# Ifih1, Interferon-induced helicase C domain-containing protein 1, Mus musculus

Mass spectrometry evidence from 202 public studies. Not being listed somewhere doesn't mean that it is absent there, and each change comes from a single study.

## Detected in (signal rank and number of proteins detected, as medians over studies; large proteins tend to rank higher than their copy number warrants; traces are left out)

- γδT17 cells [rank 52 of 6100 (1 study)]
- pericytes [rank 570 of 5000 (1 study)]
- B cells [rank 980 of 7500 (1 study)]
- ML-1 cells [rank 980 of 7000 (1 study)]
- liver sinusoidal endothelial cells [rank 1300 of 6500 (1 study)]
- colon epithelial cells [rank 1300 of 6800 (3 studies, 1000 to 2900)]
- cardiomyocytes [rank 1300 of 5500 (1 study)]
- spinal cord macrophages [rank 1700 of 8400 (1 study)]
- bone marrow-derived macrophages [rank 1500 of 6100 (9 studies, middle half 680 to 1700)]
- Th2 cells [rank 1700 of 7200 (1 study)]
- skin fibroblasts [rank 1500 of 5400 (1 study)]
- lymph node T cells [rank 1800 of 7000 (1 study)]
- preosteoclasts [rank 1700 of 5600 (1 study)]
- lung tumor [rank 1800 of 5500 (1 study)]
- jejunum [rank 2300 of 7600 (2 studies, 1600 to 3000)]
- bone marrow [rank 2300 of 7600 (2 studies, 2300 to 2400)]
- hepatocytes [rank 2200 of 6600 (3 studies, 1900 to 4500)]
- large intestine [rank 2400 of 7300 (1 study)]
- small intestine [rank 2200 of 6000 (2 studies, 1600 to 2700)]
- Th17 cells [rank 2200 of 6000 (1 study)]
- ileum [rank 2200 of 6100 (1 study)]
- colon [rank 2300 of 6100 (6 studies, 890 to 3300)]
- bone marrow-derived dendritic cells (Mus musculus with Murine coronavirus) [rank 1500 of 2600 (1 study)]
- 3T3-L1 adipocytes [rank 1600 of 3000 (1 study)]
- cortical GFP-negative cells [rank 2000 of 4700 (1 study)]
- bone marrow-derived dendritic cells [rank 1600 of 2900 (2 studies, 1300 to 1900)]
- T cells [rank 2200 of 5500 (2 studies, 1800 to 2500)]
- liver endothelial cells [rank 2000 of 4100 (1 study)]
- kidney glomerulus [rank 3000 of 8800 (1 study)]
- glomeruli [rank 3200 of 9700 (1 study)]
- lung [rank 2600 of 6600 (11 studies, middle half 2400 to 2800)]
- cecum [rank 2100 of 4200 (1 study)]
- activated CD4+ T cells [rank 2200 of 4600 (2 studies, 2100 to 2300)]
- colon (Mus musculus with Citrobacter rodentium) [rank 2300 of 4700 (1 study)]
- distal colon [rank 2500 of 6000 (1 study)]
- intestine [rank 2900 of 7600 (3 studies, 1400 to 3100)]
- proximal colon [rank 2600 of 5900 (1 study)]
- cultured microglia [rank 2800 of 7000 (1 study)]
- liver [rank 2500 of 5700 (52 studies, middle half 2100 to 3000)]
- spleen [rank 3000 of 7500 (9 studies, middle half 2100 to 3600)]
- splenic red pulp macrophages [rank 2800 of 6400 (1 study)]
- intestinal epithelial cells [rank 3000 of 7300 (1 study)]
- colon epithelium (Mus musculus with Citrobacter rodentium) [rank 2800 of 6300 (1 study)]
- intestinal crypts [rank 2200 of 3800 (2 studies, 1700 to 2800)]
- Paneth cells (Mus musculus with Salmonella enterica) [rank 2500 of 4600 (1 study)]
- Paneth cells [rank 2600 of 4600 (1 study)]
- LM3 cells [rank 2900 of 5800 (1 study)]
- adipose tissue [rank 3100 of 6500 (1 study)]
- gonadal white adipocytes [rank 3400 of 7600 (1 study)]
- gonadal adipose tissue [rank 3200 of 6400 (1 study)]
- subcutaneous white adipose tissue [rank 3300 of 7100 (2 studies, 2900 to 3700)]
- peritoneal macrophages [rank 3400 of 6800 (1 study)]
- CD8+ T cells [rank 3300 of 6500 (7 studies, 980 to 5000)]
- forebrain [rank 3600 of 7600 (1 study)]
- activated splenocytes [rank 3000 of 5000 (1 study)]
- kidney [rank 3000 of 5200 (6 studies, 2300 to 4000)]
- thymus [rank 3800 of 8000 (1 study)]
- microglia [rank 3500 of 6800 (4 studies, 2500 to 4000)]
- femur [rank 3400 of 6200 (1 study)]
- immortalized bone marrow-derived macrophages [rank 2900 of 4400 (1 study)]
- lung neutrophils [rank 2800 of 4200 (1 study)]
- epididymal white adipose tissue [rank 3400 of 6100 (2 studies, 3100 to 3800)]
- RAW264.7 cells [rank 3300 of 5500 (2 studies, 2500 to 4100)]
- pancreatic islets [rank 4100 of 8500 (2 studies, 3500 to 4800)]
- blood myeloid cells [rank 3500 of 6000 (1 study)]
- subcutaneous adipose tissue [rank 4200 of 8700 (1 study)]
- CD4+ T cells [rank 3900 of 7100 (5 studies, 3100 to 5000)]
- embryonic fibroblasts [rank 3800 of 6900 (5 studies, 330 to 4400)]
- brain endothelial cells [rank 3500 of 5500 (3 studies, 2100 to 4100)]
- right atrium [rank 3500 of 5500 (1 study)]
- forearm bone [rank 3800 of 6400 (1 study)]
- podocytes [rank 4100 of 7400 (1 study)]
- left atrium [rank 3600 of 5500 (1 study)]
- visceral adipose tissue [rank 4500 of 8700 (1 study)]
- retina [rank 4200 of 7300 (1 study)]
- hippocampus [rank 3800 of 5800 (2 studies, 3100 to 4500)]
- blood progenitor cells [rank 4800 of 8300 (1 study)]
- stomach [rank 4900 of 7700 (3 studies, 3100 to 5600)]
- cortex [rank 4600 of 6700 (1 study)]
- ovary [rank 5100 of 7900 (1 study)]
- brown adipose tissue [rank 5400 of 7900 (1 study)]
- hepatoma cells [rank 5900 of 8600 (1 study)]

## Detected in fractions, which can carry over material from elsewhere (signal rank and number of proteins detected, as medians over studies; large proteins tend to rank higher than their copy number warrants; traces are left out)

- brain endothelial cells, extracellular vesicles [rank 620 of 4900 (1 study)]
- liver, extracellular matrix [rank 490 of 2800 (1 study)]
- liver, post-nuclear supernatant [rank 1100 of 3800 (1 study)]

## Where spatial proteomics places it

- cytosol [RAW264.7 cells]
- cytoplasm [liver]

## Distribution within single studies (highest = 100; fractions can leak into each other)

- liver 100, kidney 49, brain 34
- cultured microglia 100, microglia 13
- liver 100, kidney 53, brain 34
- small intestine 100, spleen 77, large intestine 70, bone marrow 67, down to gonadal adipose tissue 44

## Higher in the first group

- LPS + IL-4 stimulation vs naive, in primary B cells from mouse lymph nodes, activated in culture: quantified only in LPS + IL-4 (n=3)
- LPS and IL-4 (24 h) vs naive, in CD19+ B cells sorted from lymph nodes of adult C57BL/6 mice: 83× (n=3)
- anti-IgM (40 h) vs naive, in B cells purified from lymph nodes of adult C57BL/6 mice: 82× (n=3)
- anti-IgM + anti-CD40 (40 h) vs naive, in B cells purified from lymph nodes of adult C57BL/6 mice: 83× (n=3)
- anti-IgM + anti-CD40 + IL-4 (40 h) vs naive, in B cells purified from lymph nodes of adult C57BL/6 mice: 42× (n=3)
- anti-IgM + IL-4 (40 h) vs naive, in B cells purified from lymph nodes of adult C57BL/6 mice: 56× (n=3)
- Compound 27 Elovl1 inhibitor (5 days) vs vehicle, in cytoplasmic fraction of bone marrow cells from INR leukemic mice co-cultured with bone marrow endothelial cells: 1.8× (n=3)
- LPS vs untreated, in bone marrow-derived macrophages of C57BL/6 mice differentiated in culture with CSF1: 7.9× (n=3)
- LPS (10 ng/ml, 24 h) vs untreated, in bone marrow-derived macrophages differentiated in vitro with M-CSF from C57BL/6J mice: 2.7× (n=4)
- T-cadherin siRNA vs control siRNA, in C2C12 mouse myotubes: 2.2× (n=4)
- CD3/CD28 activation for 24 h vs non-stimulated, empty vector, in primary CD4+ T cells from mice transduced with an empty vector: 1.8× (n=4)
- CD3/CD28 activation for 48 h vs non-stimulated, empty vector, in primary CD4+ T cells from mice transduced with an empty vector: 1.6× (n=4)
- PD184352 (2 uM) vs no inhibitor, both GP33-stimulated for 24 h, in CD8 T cells sorted from lymph nodes of P14 TCR-transgenic mice after in vitro peptide stimulation: 1.8× (n=3)
- Dot1l knockout vs wild type, in mouse CD8 T cells activated and expanded in culture for 8 days: 1.7× (n=4)
- SGC-0946 vs DMSO, in mouse CD8 T cells activated and expanded in culture for 8 days: 1.8× (n=4)
- DSS colitis day 10 vs healthy, in decellularized extracellular matrix of colon from mice: 1.7× (n=5)
- treated vs untreated, in distal colon of mice: 1.6× (n=8)
- Clpp knockout vs control, both with non-targeting siRNA, in immortalized mouse embryonic fibroblasts: quantified only in CLPP KO (n=3)
- Clpp knockout plus Lonp1 knockdown vs control, in immortalized mouse embryonic fibroblasts: quantified only in CLPP KO + LONP1 KD (n=3)
- Ctu1 knockout vs control, both with 50 nM rapamycin, in mouse EPP2 pancreatic cancer cells with doxycycline-induced Cas9: 1.8× (n=5)
- Elp3 knockout vs control, both with 50 nM rapamycin, in mouse EPP2 pancreatic cancer cells with doxycycline-induced Cas9: 1.9× (n=5)
- LPS (24 h) vs untreated, in wild type cells, in immortalized adult-derived mouse microglial (IMG) cells: 5.8× (n=3)
- LPS (24 h) vs untreated, in Kdm5b knockout cells, in immortalized adult-derived mouse microglial (IMG) cells: 4.2× (n=3)
- LPS (12 h) vs untreated, in immortalised bone marrow-derived macrophages (iBMDM) from mice, control sgRNA: 1.8× (n=4)
- Pam3CSK4 (100 ng/mL, 6 h) vs untreated, in immortalized bone-marrow-derived macrophages from mice: 3.9× (n=3)
- extracellular Kdo2-lipid A (1 ng/mL, 24 h) vs untreated, in immortalized bone-marrow-derived macrophages from mice: 4× (n=3)
- transfected Kdo2-lipid A (1 ng/mL, 24 h) vs untreated, in immortalized bone-marrow-derived macrophages from mice: 2.2× (n=3)
- Pam3CSK4 priming then transfected Kdo2-lipid A vs untreated, in immortalized bone-marrow-derived macrophages from mice: 6.2× (n=3)
- Pam3CSK4 priming then transfected lipid IVa vs untreated, in immortalized bone-marrow-derived macrophages from mice: 2.9× (n=3)
- LPS (24 h) vs untreated, in MARCKS knockout cells, in immortalized mouse macrophages with CRISPR MARCKS knockout: quantified only in KO LPS 24 h (n=3)
- Mycobacterium tuberculosis infection (MOI 5, 24 h) vs uninfected, in J774.2 mouse macrophage cells: 2× (n=3)
- sepsis-associated acute kidney injury vs sepsis without kidney injury, both 24 h after LPS, in kidney of adult male C57BL/6 mice: 1.8× (n=6)
- old (20 months) vs young (3 months), in left ventricle of male C57BL/6J mice: 1.6× (n=5)
- HPRT1 DsiRNA lipid nanoparticles vs no lipid nanoparticles, wild type, in liver of mice: 5.1× (n=3)
- HPRT1 DsiRNA lipid nanoparticles vs no lipid nanoparticles, LDLR knockout, in liver of mice: 3.1× (n=3)
- 4 weeks vs 1 week of age, in liver of C57BL/6J mice: 1.6× (n=10)
- hepatocyte-specific Atg7 knockout vs control, in cytoplasmic fraction of livers from 3-month-old C57BL/6 mice: 5×
- hepatocyte Atg7 knockout with p62 S351A vs control, in cytoplasmic fraction of livers from 3-month-old C57BL/6 mice: 3.8×
- hepatocyte Atg7 knockout with p62 T352A vs control, in cytoplasmic fraction of livers from 3-month-old C57BL/6 mice: 3.7×
- Neisseria OMVs (50 µg/mL, 24 h) vs PBS, in mouse macrophages in culture: 11× (n=3)
- LPS (100 ng/ml, 24 h) vs untrained, in macrophages differentiated in culture from mouse Hoxb8 progenitors with M-CSF: 9.3× (n=4)
- poly(I:C) (10 µg/ml, 24 h) vs untrained, in macrophages differentiated in culture from mouse Hoxb8 progenitors with M-CSF: 12× (n=4)
- IL-4 and IL-33 vs untreated, in cultured primary mouse mast cells: 2.2× (n=4)
- IgE, IL-4 and IL-33 vs untreated, in cultured primary mouse mast cells: 1.6× (n=4)
- human P301L tau AAV vs control AAV, without prior alcohol, in FACS-sorted microglia from brains of adult C57BL/6 mice: 1.5× (n=15)
- CpG vs mock, in MutuDC dendritic cell line from mouse: 21× (n=3)
- bafilomycin A1 vs mock, in MutuDC dendritic cell line from mouse: 2.8× (n=3)
- IFN-γ and LPS (24 h) vs untreated, in mouse RAW264.7 macrophage cell line: 13× (n=3, technical repeats)
- IFN-γ activation vs resting, in phagosomes isolated from RAW264.7 mouse macrophages: quantified only in IFN-γ (n=3)
- LPS vs untreated, in ROSA control knockout cells, in RAW264.7-Dox-Cas9 mouse macrophage cells with Cas9 induced by doxycycline: 7.2× (n=3)
- LPS (24 h) vs untreated, in mouse RAW 264.7 macrophage cells: 3.3× (n=3)
- activated (CD11a-positive) vs control (CD11a-negative) CD4+ T cells, in wild-type mice, in flow-sorted splenic CD4+ T cells from Plasmodium chabaudi-infected mice at day 6 of infection: 2.3× (n=3)
- activated (CD11a-positive) vs control (CD11a-negative) CD4+ T cells, in P2rx7 knockout mice, in flow-sorted splenic CD4+ T cells from Plasmodium chabaudi-infected mice at day 6 of infection: 1.8× (n=3)

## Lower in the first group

- TLR9 ligand added vs none, in wild-type B cells stimulated with anti-IgM and anti-CD40, in splenic CD23+ B cells from mice, purified and stimulated in vitro: 1.7× (n=4)
- TLR9 ligand added vs none, in Rock1 knockout B cells stimulated with anti-IgM and anti-CD40, in splenic CD23+ B cells from mice, purified and stimulated in vitro: 1.8× (n=4)
- CpdA with LPS vs LPS alone, in bone marrow-derived macrophages of C57BL/6 mice differentiated in culture with CSF1: 1.9× (n=3)
- LPS plus dexamethasone vs LPS alone (24 h), in bone marrow-derived macrophages differentiated in vitro with M-CSF from C57BL/6J mice: 1.5× (n=4)
- wild-type C. rodentium-attached cells (6 dpi) vs uninfected, in EpCAM+ colonic epithelial cells sorted from distal colon of C57BL/6 mice: 2.7× (n=3)
- CRM12 C. rodentium-attached cells (6 dpi) vs uninfected, in EpCAM+ colonic epithelial cells sorted from distal colon of C57BL/6 mice: 2.5× (n=3)
- 6-AN/Cys@ZIF-8 (24 h) vs untreated, in mouse Hepa1-6 hepatoma cells: 2× (n=4)
- CCDC134 knockout vs control sgRen, in Hoxb8-immortalized myeloid progenitors from C57BL/6 mice differentiated into macrophages in culture: 1.5× (n=4)
- Kdm5b knockout pool vs wild type, both with LPS for 24 h, in immortalized adult-derived mouse microglial (IMG) cells: 1.7× (n=3)
- extracellular lipid IVa vs extracellular Kdo2-lipid A (1 ng/mL, 24 h), in immortalized bone-marrow-derived macrophages from mice: 2.1× (n=3)
- Apc/Smad4 intestinal cancer cachexia vs wild-type littermates, females, in liver of C57BL/6N-background mice: 2.1× (n=2)
- Apc/Smad4 intestinal cancer cachexia vs wild-type littermates, males, in liver of C57BL/6N-background mice: 2.5× (n=2)
- NPLC0393 vs no NPLC0393, both with CCl4, in liver of male C57BL/6 mice: 1.4× (n=3)
- liver-specific Lonp1 knockout vs wild type, in liver of mice: 1.5× (n=3)
- Ube2h conditional knockout (Vav1-Cre) vs wild type, in sorted blood reticulocytes of mice: 1.5× (n=3)
- spared nerve injury vs sham surgery, 7 days after, in sciatic nerve of 12-week-old male mice: 1.7× (n=6)
- fluvastatin pre-treatment vs none, both LPS + IL-4 in normal medium, in splenic B cells from adult C57BL/6J mice: 2.2× (n=4)
- fluvastatin pre-treatment vs none, both LPS + IL-4 in cholesterol-free medium, in splenic B cells from adult C57BL/6J mice: 8.2× (n=4)

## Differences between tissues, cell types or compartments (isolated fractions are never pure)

- MoVes vs large EVs, in extracellular vesicles from mouse 4T1 breast cancer cells: 5× lower (n=3)
- GFP-positive interneurons vs GFP-negative cells, both sham, in Mus musculus: 2× lower (n=6)
- villi vs crypts, both pair-fed, in Mus musculus: 1.6× higher (n=7)
- kidney vs brain, in Mus musculus: 1.4× higher (n=2)
- kidney vs brain, in Mus musculus: 1.5× higher (n=2)
- liver vs brain, in Mus musculus: 2.9× higher (n=2)

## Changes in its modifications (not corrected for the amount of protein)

- S212 phosphorylation (Q8R5F7): human ULK1 re-expression vs vector control, both starved in HBSS, in ULK1/ULK2 double knockout mouse embryonic fibroblasts: 11× higher (n=5)
- S289 phosphorylation (Q8R5F7): TNF vs untreated, both insulin-stimulated, in mouse 3T3-L1 adipocytes differentiated in culture: 4.7× higher (n=4)
- S289 phosphorylation (Q8R5F7): Fgfr2 lacking exon 18 overexpression vs GFP, in mouse NMuMG mammary epithelial cells stably expressing the indicated construct: quantified only in GFP control (n=4)
- S291 phosphorylation (Q8R5F7): TNF vs untreated, both insulin-stimulated, in mouse 3T3-L1 adipocytes differentiated in culture: 6.1× higher (n=4)
- S294 phosphorylation (Q8R5F7): dexamethasone vs untreated, both insulin-stimulated, in mouse 3T3-L1 adipocytes differentiated in culture: 2.8× lower (n=4)
- S294 phosphorylation (Q8R5F7): TNF vs untreated, both unstimulated, in mouse 3T3-L1 adipocytes differentiated in culture: 7.4× higher (n=4)
- S302 phosphorylation (Q8R5F7): Fgfr2 lacking exon 18 overexpression vs GFP, in mouse NMuMG mammary epithelial cells stably expressing the indicated construct: 2.4× lower (n=4)
- S302 phosphorylation (Q8R5F7): Fgfr2 lacking exon 18 vs full-length Fgfr2, in mouse NMuMG mammary epithelial cells stably expressing the indicated construct: 2× lower (n=4)
- S645 phosphorylation (Q8R5F7): 32 °C vs 37 °C, both in 350 mOsm/l medium, in quiescent primary lung fibroblasts from mice, grown to confluence in culture: 1.6× higher (n=2)
- T298 phosphorylation (Q8R5F7): dexamethasone vs untreated, both insulin-stimulated, in mouse 3T3-L1 adipocytes differentiated in culture: 3.1× lower (n=4)
- Y830 phosphotyrosine (Q8R5F7): Fgfr2 lacking exon 18 vs full-length Fgfr2, in mouse NMuMG mammary epithelial cells stably expressing the indicated construct: 2.2× lower (n=3)